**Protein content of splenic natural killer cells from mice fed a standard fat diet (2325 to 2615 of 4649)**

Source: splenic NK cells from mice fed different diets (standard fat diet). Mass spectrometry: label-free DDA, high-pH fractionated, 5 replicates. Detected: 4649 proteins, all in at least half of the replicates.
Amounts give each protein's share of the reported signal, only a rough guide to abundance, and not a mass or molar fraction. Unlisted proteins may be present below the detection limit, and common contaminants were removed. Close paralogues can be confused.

2325. Tnfaip3, Tumor necrosis factor alpha-induced protein 3	14 ppm, found in 4 of 5
2326. Mboat7, Membrane-bound acylglycerophosphatidylinositol O-acyltransferase MBOAT7	14 ppm, found in 4 of 5
2327. Rabepk, Rab9 effector protein with kelch motifs	14 ppm, found in 4 of 5
2328. Arl5a, ADP-ribosylation factor-like protein 5A	14 ppm, found in 4 of 5
2329. Abcd1, ATP-binding cassette sub-family D member 1	14 ppm, found in 4 of 5
2330. Virma, Protein virilizer homolog	14 ppm
2331. Exosc6, Exosome complex component MTR3	14 ppm
2332. Napg, Gamma-soluble NSF attachment protein	14 ppm
2333. Irgm1, Immunity-related GTPase family M protein 1	14 ppm
2334. Wdr46, WD repeat-containing protein 46	14 ppm, found in 4 of 5
2335. Nop10, H/ACA ribonucleoprotein complex subunit 3	14 ppm, found in 4 of 5
2336. Tsc22d4, TSC22 domain family protein 4	14 ppm
2337. Polr1c, DNA-directed RNA polymerases I and III subunit RPAC1	14 ppm
2338. Dctn3, Dynactin subunit 3	14 ppm, found in 4 of 5
2339. Trp53i11, Tumor protein p53-inducible protein 11	14 ppm
2340. Xpo4, Exportin-4	14 ppm
2341. Lpxn, Leupaxin	14 ppm
2342. Aspscr1, Tether containing UBX domain for GLUT4	14 ppm, found in 4 of 5
2343. Ltn1, E3 ubiquitin-protein ligase listerin	14 ppm
2344. Cdk9, Cyclin-dependent kinase 9	14 ppm
2345. Plxna4, Plexin-A4	14 ppm, found in 4 of 5
2346. Stag1, Cohesin subunit SA-1	14 ppm
2347. Fnbp4, Formin-binding protein 4	14 ppm
2348. Nedd9, Enhancer of filamentation 1	14 ppm, found in 4 of 5
2349. Nol7, U3 small nucleolar RNA-associated protein NOL7	14 ppm, found in 4 of 5
2350. Fam76b, Protein FAM76B	14 ppm
2351. Atp6v1e1, V-type proton ATPase subunit E 1	14 ppm, found in 4 of 5
2352. Trappc12, Trafficking protein particle complex subunit 12	14 ppm
2353. Mtatp6, ATP synthase F(0) complex subunit a	14 ppm, found in 4 of 5
2354. Gps1, COP9 signalosome complex subunit 1	14 ppm
2355. Hgs, Hepatocyte growth factor-regulated tyrosine kinase substrate	14 ppm
2356. Sp2, Transcription factor Sp2	14 ppm, found in 4 of 5
2357. Ppm1h, Protein phosphatase 1H	14 ppm, found in 4 of 5
2358. Cdc23, Cell division cycle protein 23 homolog	14 ppm, found in 4 of 5
2359. Vta1, Vacuolar protein sorting-associated protein VTA1 homolog	14 ppm
2360. Ppan, Suppressor of SWI4 1 homolog	14 ppm, found in 4 of 5
2361. Tmx2, Thioredoxin-related transmembrane protein 2	14 ppm, found in 4 of 5
2362. Ppm1b, Protein phosphatase 1B	14 ppm
2363. Ilk, Scaffold protein ILK	14 ppm
2364. Ldah, Lipid droplet-associated hydrolase	14 ppm, found in 4 of 5
2365. Paxbp1, PAX3- and PAX7-binding protein 1	14 ppm, found in 4 of 5
2366. Cdipt, CDP-diacylglycerol--inositol 3-phosphatidyltransferase	14 ppm, found in 4 of 5
2367. Cept1, Choline/ethanolaminephosphotransferase 1	14 ppm, found in 4 of 5
2368. Oxr1, Oxidation resistance protein 1	14 ppm, found in 4 of 5
2369. Nelfb, Negative elongation factor B	14 ppm
2370. Ints1, Integrator complex subunit 1	14 ppm, found in 4 of 5
2371. Trabd, TraB domain-containing protein	14 ppm
2372. Hacd2, Very-long-chain (3R)-3-hydroxyacyl-CoA dehydratase 2	14 ppm
2373. Parn, Poly(A)-specific ribonuclease PARN	14 ppm
2374. Pik3cg, Phosphatidylinositol 4,5-bisphosphate 3-kinase catalytic subunit gamma isoform	14 ppm, found in 4 of 5
2375. Exosc1, Exosome complex component CSL4	14 ppm, found in 4 of 5
2376. Ppp2r5e, Serine/threonine-protein phosphatase 2A 56 kDa regulatory subunit epsilon isoform	14 ppm
2377. Map7d1, MAP7 domain-containing protein 1	14 ppm
2378. Chkb, Choline/ethanolamine kinase	14 ppm
2379. Lactb2, Endoribonuclease LACTB2	14 ppm
2380. Abi3, ABI gene family member 3	14 ppm
2381. Nvl, Nuclear valosin-containing protein-like	14 ppm
2382. Klhl25, Kelch-like protein 25	13 ppm
2383. Rbmx, RNA-binding motif protein, X chromosome	13 ppm, found in 4 of 5
2384. Pstpip1, Proline-serine-threonine phosphatase-interacting protein 1	13 ppm
2385. Arhgap18, Rho GTPase-activating protein 18	13 ppm, found in 4 of 5
2386. Nop16, Nucleolar protein 16	13 ppm, found in 4 of 5
2387. Mavs, Mitochondrial antiviral-signaling protein	13 ppm
2388. Xpnpep1, Xaa-Pro aminopeptidase 1	13 ppm, found in 4 of 5
2389. Man1a1, Mannosyl-oligosaccharide 1,2-alpha-mannosidase IA	13 ppm, found in 4 of 5
2390. Npc2, NPC intracellular cholesterol transporter 2	13 ppm, found in 4 of 5
2391. Trmt112, Multifunctional methyltransferase subunit TRM112-like protein	13 ppm
2392. Stxbp3, Syntaxin-binding protein 3	13 ppm, found in 4 of 5
2393. Zdhhc20, Palmitoyltransferase ZDHHC20	13 ppm, found in 4 of 5
2394. Tnik, Traf2 and NCK-interacting protein kinase	13 ppm
2395. Fmr1, Fragile X messenger ribonucleoprotein 1	13 ppm
2396. Cetn2, Centrin-2	13 ppm
2397. Kbtbd11, Kelch repeat and BTB domain-containing protein 11	13 ppm, found in 4 of 5
2398. Slc7a6os, Probable RNA polymerase II nuclear localization protein SLC7A6OS	13 ppm, found in 4 of 5
2399. Serpina1d, Alpha-1-antitrypsin 1-4	13 ppm, found in 4 of 5
2400. Gclm, Glutamate--cysteine ligase regulatory subunit	13 ppm, found in 4 of 5
2401. Fam177a1, Protein FAM177A1	13 ppm
2402. Letmd1, LETM1 domain-containing protein 1	13 ppm
2403. Dctn5, Dynactin subunit 5	13 ppm
2404. Klhdc4, Kelch domain-containing protein 4	13 ppm
2405. Smap1, Stromal membrane-associated protein 1	13 ppm
2406. Ccnk, Cyclin-K	13 ppm
2407. Efr3a, Protein EFR3 homolog A	13 ppm
2408. Ifi203, Interferon-activable protein 203	13 ppm
2409. Suz12, Polycomb protein Suz12	13 ppm
2410. Ckb, Creatine kinase B-type	13 ppm
2411. Cyld, Ubiquitin carboxyl-terminal hydrolase CYLD	13 ppm, found in 4 of 5
2412. Mov10, Putative helicase MOV-10	13 ppm, found in 4 of 5
2413. Mepce, 7SK snRNA methylphosphate capping enzyme	13 ppm, found in 4 of 5
2414. Alcam, CD166 antigen	13 ppm
2415. Rdh11, Retinol dehydrogenase 11	13 ppm
2416. Mlkl, Mixed lineage kinase domain-like protein	13 ppm, found in 4 of 5
2417. Cdk17, Cyclin-dependent kinase 17	13 ppm, found in 4 of 5
2418. Ssu72, RNA polymerase II subunit A C-terminal domain phosphatase SSU72	13 ppm, found in 4 of 5
2419. Thoc5, THO complex subunit 5 homolog	13 ppm, found in 4 of 5
2420. Znf706, Zinc finger protein 706	13 ppm
2421. Slc25a13, Electrogenic aspartate/glutamate antiporter SLC25A13, mitochondrial	13 ppm
2422. Bcl2l13, Bcl-2-like protein 13	13 ppm
2423. Arhgap27, Rho GTPase-activating protein 27	13 ppm
2424. Rassf5, Ras association domain-containing protein 5	13 ppm, found in 4 of 5
2425. Pccb, Propionyl-CoA carboxylase beta chain, mitochondrial	13 ppm
2426. Rab19, Ras-related protein Rab-19	13 ppm
2427. Nceh1, Neutral cholesterol ester hydrolase 1	13 ppm, found in 4 of 5
2428. Cops4, COP9 signalosome complex subunit 4	13 ppm, found in 4 of 5
2429. Pag1, Phosphoprotein associated with glycosphingolipid-enriched microdomains 1	13 ppm, found in 4 of 5
2430. Sord, Sorbitol dehydrogenase	13 ppm
2431. Krr1, KRR1 small subunit processome component homolog	13 ppm
2432. Myd88, Myeloid differentiation primary response protein MyD88	13 ppm, found in 4 of 5
2433. Ncstn, Nicastrin	13 ppm, found in 4 of 5
2434. Dcun1d1, DCN1-like protein 1	13 ppm, found in 4 of 5
2435. Rnf31, E3 ubiquitin-protein ligase RNF31	13 ppm
2436. Klrb1c, Killer cell lectin-like receptor subfamily B member 1C	13 ppm
2437. Pde12, 2',5'-phosphodiesterase 12	13 ppm, found in 4 of 5
2438. Ddx41, Probable ATP-dependent RNA helicase DDX41	13 ppm, found in 4 of 5
2439. Oard1, ADP-ribose glycohydrolase OARD1	13 ppm, found in 4 of 5
2440. Supv3l1, ATP-dependent RNA helicase SUPV3L1, mitochondrial	13 ppm, found in 4 of 5
2441. Diablo, Diablo IAP-binding mitochondrial protein	13 ppm
2442. Znf598, E3 ubiquitin-protein ligase ZNF598	13 ppm, found in 4 of 5
2443. Llph, Protein LLP homolog	13 ppm
2444. Tubg1/Tubg2, Tubulin gamma-1 chain	13 ppm
2445. Myef2, Myelin expression factor 2	13 ppm
2446. Stx5, Syntaxin-5	13 ppm
2447. Rbm5, RNA-binding protein 5	13 ppm
2448. Pdk3, [Pyruvate dehydrogenase (acetyl-transferring)] kinase isozyme 3, mitochondrial	13 ppm
2449. Necap2, Adaptin ear-binding coat-associated protein 2	13 ppm
2450. Sirt7, NAD-dependent protein deacetylase sirtuin-7	13 ppm, found in 4 of 5
2451. Dus3l, tRNA-dihydrouridine(47) synthase [NAD(P)(+)]-like	13 ppm, found in 4 of 5
2452. Gclc, Glutamate--cysteine ligase catalytic subunit	13 ppm, found in 4 of 5
2453. Ado, 2-aminoethanethiol dioxygenase	13 ppm, found in 4 of 5
2454. Spata13, Spermatogenesis-associated protein 13	13 ppm, found in 4 of 5
2455. Parp9, Protein mono-ADP-ribosyltransferase PARP9	13 ppm
2456. Gmeb2, Glucocorticoid modulatory element-binding protein 2	12 ppm, found in 4 of 5
2457. Vbp1, Prefoldin subunit 3	12 ppm
2458. Arhgap15, Rho GTPase-activating protein 15	12 ppm
2459. Znf326, DBIRD complex subunit ZNF326	12 ppm
2460. Tbce, Tubulin-specific chaperone E	12 ppm
2461. Mre11, Double-strand break repair protein MRE11	12 ppm
2462. Lig1, DNA ligase 1	12 ppm, found in 4 of 5
2463. Bag6, Large proline-rich protein BAG6	12 ppm, found in 4 of 5
2464. Mettl26, Methyltransferase-like 26	12 ppm, found in 4 of 5
2465. Thoc3, THO complex subunit 3	12 ppm
2466. Sugp1, SURP and G-patch domain-containing protein 1	12 ppm, found in 4 of 5
2467. Rps6kb2, Ribosomal protein S6 kinase beta-2	12 ppm, found in 4 of 5
2468. Q8R3Y5, Uncharacterized protein C19orf47 homolog	12 ppm, found in 4 of 5
2469. Rock2, Rho-associated protein kinase 2	12 ppm
2470. Fam32a, Protein FAM32A	12 ppm, found in 4 of 5
2471. Rexo2, Oligoribonuclease, mitochondrial	12 ppm, found in 4 of 5
2472. Dcaf1, DDB1- and CUL4-associated factor 1	12 ppm
2473. Dbr1, Lariat debranching enzyme	12 ppm
2474. Gnl2, Nucleolar GTP-binding protein 2	12 ppm
2475. Ints12, Integrator complex subunit 12	12 ppm, found in 4 of 5
2476. Hdac2, Histone deacetylase 2	12 ppm
2477. Nudt9, ADP-ribose pyrophosphatase, mitochondrial	12 ppm
2478. Akr1b7, Aldo-keto reductase family 1 member B7	12 ppm, found in 4 of 5
2479. Ylpm1, YLP motif-containing protein 1	12 ppm
2480. Ndufa2, NADH dehydrogenase [ubiquinone] 1 alpha subcomplex subunit 2	12 ppm, found in 4 of 5
2481. Rbm42, RNA-binding protein 42	12 ppm, found in 4 of 5
2482. Vps72, Vacuolar protein sorting-associated protein 72 homolog	12 ppm
2483. Galnt1, Polypeptide N-acetylgalactosaminyltransferase 1	12 ppm
2484. Rsrc1, Serine/Arginine-related protein 53	12 ppm
2485. Idh1, Isocitrate dehydrogenase [NADP] cytoplasmic	12 ppm, found in 4 of 5
2486. Grk6, G protein-coupled receptor kinase 6	12 ppm, found in 4 of 5
2487. Polb, DNA polymerase beta	12 ppm, found in 4 of 5
2488. Rabgap1, Rab GTPase-activating protein 1	12 ppm
2489. Champ1, Chromosome alignment-maintaining phosphoprotein 1	12 ppm, found in 4 of 5
2490. Ppil3, Peptidyl-prolyl cis-trans isomerase-like 3	12 ppm
2491. Ubash3b, Ubiquitin-associated and SH3 domain-containing protein B	12 ppm
2492. Osbpl11, Oxysterol-binding protein-related protein 11	12 ppm
2493. Atp5me, ATP synthase F(0) complex subunit e, mitochondrial	12 ppm, found in 4 of 5
2494. Isg20l2, Interferon-stimulated 20 kDa exonuclease-like 2	12 ppm, found in 4 of 5
2495. Ctnna1, Catenin alpha-1	12 ppm
2496. Itch, E3 ubiquitin-protein ligase Itchy	12 ppm, found in 4 of 5
2497. Bag5, BAG family molecular chaperone regulator 5	12 ppm
2498. Cemip2, Cell surface hyaluronidase	12 ppm, found in 4 of 5
2499. Pbdc1, Protein PBDC1	12 ppm, found in 4 of 5
2500. Vps33b, Vacuolar protein sorting-associated protein 33B	12 ppm
2501. Med1, Mediator of RNA polymerase II transcription subunit 1	12 ppm, found in 4 of 5
2502. Clns1a, Methylosome subunit pICln	12 ppm
2503. Abcf3, ATP-binding cassette sub-family F member 3	12 ppm
2504. Lyn, Tyrosine-protein kinase Lyn	12 ppm, found in 4 of 5
2505. Iws1, Protein IWS1 homolog	12 ppm
2506. Runx1, Runt-related transcription factor 1	12 ppm, found in 4 of 5
2507. Med17, Mediator of RNA polymerase II transcription subunit 17	12 ppm, found in 4 of 5
2508. Lrpap1, Alpha-2-macroglobulin receptor-associated protein	12 ppm, found in 4 of 5
2509. Gabpb1, GA-binding protein subunit beta-1	12 ppm
2510. Sephs2, Selenide, water dikinase 2	12 ppm, found in 4 of 5
2511. Mtmr6, Phosphatidylinositol-3,5-bisphosphate 3-phosphatase MTMR6	12 ppm, found in 4 of 5
2512. H6pd, GDH/6PGL endoplasmic bifunctional protein	12 ppm, found in 4 of 5
2513. Dnajc11, DnaJ homolog subfamily C member 11	12 ppm
2514. Max, Protein max	12 ppm, found in 4 of 5
2515. Samd9l, Sterile alpha motif domain-containing protein 9-like	12 ppm, found in 4 of 5
2516. Dynll1, Dynein light chain 1, cytoplasmic	12 ppm
2517. Utp20, Small subunit processome component 20 homolog	12 ppm, found in 4 of 5
2518. Atl2, Atlastin-2	12 ppm, found in 4 of 5
2519. Esf1, ESF1 homolog	12 ppm, found in 4 of 5
2520. Limd1, LIM domain-containing protein 1	12 ppm
2521. Ppp2cb, Serine/threonine-protein phosphatase 2A catalytic subunit beta isoform	12 ppm
2522. Rrad, GTP-binding protein RAD	12 ppm, found in 4 of 5
2523. Svil, Supervillin	12 ppm, found in 4 of 5
2524. Pgm2l1, Glucose 1,6-bisphosphate synthase	12 ppm, found in 4 of 5
2525. Trappc2l, Trafficking protein particle complex subunit 2-like protein	12 ppm, found in 4 of 5
2526. Pts, 6-pyruvoyl tetrahydrobiopterin synthase	12 ppm, found in 4 of 5
2527. Hsdl1, Inactive hydroxysteroid dehydrogenase-like protein 1	12 ppm, found in 4 of 5
2528. Vamp8, Vesicle-associated membrane protein 8	11 ppm
2529. Txndc9, Thioredoxin domain-containing protein 9	11 ppm, found in 4 of 5
2530. Psmd8, 26S proteasome non-ATPase regulatory subunit 8	11 ppm, found in 4 of 5
2531. Ube2e1, Ubiquitin-conjugating enzyme E2 E1	11 ppm
2532. Pold2, DNA polymerase delta subunit 2	11 ppm, found in 4 of 5
2533. D8Ertd738e, Leydig cell tumor 10 kDa protein homolog	11 ppm, found in 4 of 5
2534. Ctdspl2, CTD small phosphatase-like protein 2	11 ppm, found in 4 of 5
2535. Snx17, Sorting nexin-17	11 ppm, found in 4 of 5
2536. Bltp3b, Bridge-like lipid transfer protein family member 3B	11 ppm, found in 4 of 5
2537. Nup43, Nucleoporin Nup43	11 ppm, found in 4 of 5
2538. Ints3, Integrator complex subunit 3	11 ppm, found in 4 of 5
2539. Cdk12, Cyclin-dependent kinase 12	11 ppm
2540. Fundc2, FUN14 domain-containing protein 2	11 ppm, found in 4 of 5
2541. Irf3, Interferon regulatory factor 3	11 ppm
2542. Ccnt1, Cyclin-T1	11 ppm, found in 4 of 5
2543. Rngtt, mRNA-capping enzyme	11 ppm
2544. Usp25, Ubiquitin carboxyl-terminal hydrolase 25	11 ppm, found in 4 of 5
2545. Rrm1, Ribonucleoside-diphosphate reductase large subunit	11 ppm, found in 4 of 5
2546. Ciao1, Probable cytosolic iron-sulfur protein assembly protein CIAO1	11 ppm
2547. Alkbh5, RNA demethylase ALKBH5	11 ppm
2548. Rfk, Riboflavin kinase	11 ppm, found in 4 of 5
2549. Bud31, Protein BUD31 homolog	11 ppm
2550. Cntrl, Centriolin	11 ppm, found in 4 of 5
2551. Trps1, Zinc finger transcription factor Trps1	11 ppm
2552. Cyb5a, Cytochrome b5	11 ppm, found in 4 of 5
2553. Slc25a10, Mitochondrial dicarboxylate carrier	11 ppm, found in 4 of 5
2554. Eif2b1, Translation initiation factor eIF2B subunit alpha	11 ppm, found in 4 of 5
2555. Lsm12, Protein LSM12	11 ppm, found in 4 of 5
2556. Trim65, E3 ubiquitin-protein ligase TRIM65	11 ppm
2557. Sfswap, Splicing factor, suppressor of white-apricot homolog	11 ppm
2558. Ssr3, Translocon-associated protein subunit gamma	11 ppm, found in 4 of 5
2559. Stx4, Syntaxin-4	11 ppm, found in 4 of 5
2560. Impdh1, Inosine-5'-monophosphate dehydrogenase 1	11 ppm, found in 4 of 5
2561. Papss1, Bifunctional 3'-phosphoadenosine 5'-phosphosulfate synthase 1	11 ppm, found in 4 of 5
2562. H2bc21, Histone H2B type 2-E	11 ppm
2563. Aifm2, Ferroptosis suppressor protein 1	11 ppm, found in 4 of 5
2564. Suds3, Sin3 histone deacetylase corepressor complex component SDS3	11 ppm
2565. Cops6, COP9 signalosome complex subunit 6	11 ppm, found in 4 of 5
2566. Snrpe, Small nuclear ribonucleoprotein E	11 ppm, found in 4 of 5
2567. Ncbp3, Nuclear cap-binding protein subunit 3	11 ppm
2568. Ints11, Integrator complex subunit 11	11 ppm, found in 4 of 5
2569. Dus2, tRNA-dihydrouridine(20) synthase [NAD(P)+]-like	11 ppm, found in 4 of 5
2570. Hars2, Histidine--tRNA ligase, mitochondrial	11 ppm, found in 4 of 5
2571. Man2a1, Alpha-mannosidase 2	11 ppm
2572. Foxp1, Forkhead box protein P1	11 ppm, found in 4 of 5
2573. Pmpcb, Mitochondrial-processing peptidase subunit beta	11 ppm
2574. Bicd2, Protein bicaudal D homolog 2	11 ppm, found in 4 of 5
2575. Xpo5, Exportin-5	11 ppm, found in 4 of 5
2576. Mrpl1, Large ribosomal subunit protein uL1m	11 ppm
2577. Golim4, Golgi integral membrane protein 4	11 ppm, found in 4 of 5
2578. Rap2b, Ras-related protein Rap-2b	11 ppm, found in 4 of 5
2579. Ints9, Integrator complex subunit 9	11 ppm, found in 4 of 5
2580. Utp11, Probable U3 small nucleolar RNA-associated protein 11	11 ppm
2581. Fgd3, FYVE, RhoGEF and PH domain-containing protein 3	11 ppm
2582. Pgm3, Phosphoacetylglucosamine mutase	11 ppm
2583. Lrch1, Leucine-rich repeat and calponin homology domain-containing protein 1	11 ppm, found in 4 of 5
2584. Otulinl, Inactive ubiquitin thioesterase OTULINL	11 ppm, found in 4 of 5
2585. Nudcd2, NudC domain-containing protein 2	11 ppm, found in 4 of 5
2586. Cdc16, Cell division cycle protein 16 homolog	11 ppm
2587. Unc119, Protein unc-119 homolog A	11 ppm, found in 4 of 5
2588. Znf593, Zinc finger protein 593	11 ppm, found in 4 of 5
2589. Ankle2, Ankyrin repeat and LEM domain-containing protein 2	11 ppm, found in 4 of 5
2590. Ptgr2, Prostaglandin reductase 2	11 ppm
2591. Abracl, Costars family protein ABRACL	11 ppm, found in 4 of 5
2592. Mapk9, Mitogen-activated protein kinase 9	11 ppm, found in 4 of 5
2593. Dhx36, ATP-dependent DNA/RNA helicase DHX36	11 ppm
2594. Ppp4r1, Serine/threonine-protein phosphatase 4 regulatory subunit 1	11 ppm, found in 4 of 5
2595. Mbnl2, Muscleblind-like protein 2	11 ppm
2596. Rfc5, Replication factor C subunit 5	11 ppm, found in 4 of 5
2597. Tbk1, Serine/threonine-protein kinase TBK1	11 ppm, found in 4 of 5
2598. Dtx3l, E3 ubiquitin-protein ligase DTX3L	11 ppm
2599. Snrpb/Snrpn, Small nuclear ribonucleoprotein-associated protein B	11 ppm, found in 4 of 5
2600. Rhot2, Mitochondrial Rho GTPase 2	11 ppm, found in 4 of 5
2601. Arid4b, AT-rich interactive domain-containing protein 4B	11 ppm, found in 4 of 5
2602. Nfatc2ip, NFATC2-interacting protein	11 ppm, found in 4 of 5
2603. Nsa2, Ribosome biogenesis protein NSA2 homolog	11 ppm
2604. Psmg1, Proteasome assembly chaperone 1	11 ppm
2605. Nop14, Nucleolar protein 14	11 ppm
2606. Kdm1a, Lysine-specific histone demethylase 1A	11 ppm
2607. Hba, Hemoglobin subunit alpha	11 ppm, found in 4 of 5
2608. Acox3, Peroxisomal acyl-coenzyme A oxidase 3	11 ppm, found in 4 of 5
2609. Nudcd3, NudC domain-containing protein 3	11 ppm
2610. Babam2, BRISC and BRCA1-A complex member 2	11 ppm, found in 4 of 5
2611. Lnpk, Endoplasmic reticulum junction formation protein lunapark	11 ppm
2612. Senp7, Sentrin-specific protease 7	11 ppm, found in 4 of 5
2613. Ints6, Integrator complex subunit 6	11 ppm
2614. Trappc11, Trafficking protein particle complex subunit 11	11 ppm
2615. Rps6ka4, Ribosomal protein S6 kinase alpha-4	11 ppm, found in 4 of 5